Title: Caenorhabditis elegans COP9 signalosome complex subunit 6 (csn-6)

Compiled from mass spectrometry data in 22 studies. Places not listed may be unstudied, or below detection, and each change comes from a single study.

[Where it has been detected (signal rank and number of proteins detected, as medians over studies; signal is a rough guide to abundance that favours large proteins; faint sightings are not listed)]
• L4 larva [#1100 of 6000 (1 study)]
• embryo [#670 of 1900 (1 study)]
• whole animal [#1500 of 5000 (3 studies, 1500 to 1800)]
• whole organism [#1600 of 4100 (6 studies, 1400 to 2000)]
• gonad [#1600 of 2700 (1 study)]
• whole body [#2200 of 5100 (7 studies, 1100 to 2400)]
• young adult [#2400 of 5200 (2 studies, 2200 to 2700)]

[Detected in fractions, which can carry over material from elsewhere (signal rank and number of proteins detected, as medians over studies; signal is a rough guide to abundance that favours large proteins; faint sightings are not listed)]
• L4 larva, mitochondria [#1000 of 5900 (1 study)]

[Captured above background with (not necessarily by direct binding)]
• Sip1 pull-down vs pre-immune serum control, at 20 °C — antiserum co-immunoprecipitations from lysate of mixed-stage Caenorhabditis elegans worms — 4.6-fold (n=3)
• Hsp16.2 pull-down vs pre-immune serum control, at 20 °C — antiserum co-immunoprecipitations from lysate of mixed-stage Caenorhabditis elegans worms — 5.3-fold (n=3)
• Sip1 pull-down vs pre-immune serum control, at 37 °C — antiserum co-immunoprecipitations from lysate of mixed-stage Caenorhabditis elegans worms — 3.1-fold (n=3)
• TurboID::NPP-14 pull-down vs TurboID::PIE-1 3'UTR control — TurboID proximity-labelling pull-downs from adult Caenorhabditis elegans — 2.7-fold (n=3)

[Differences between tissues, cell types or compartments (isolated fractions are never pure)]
• gonad vs intestine, tissue pooled from five worms — Caenorhabditis elegans — 5.7-fold higher (n=4)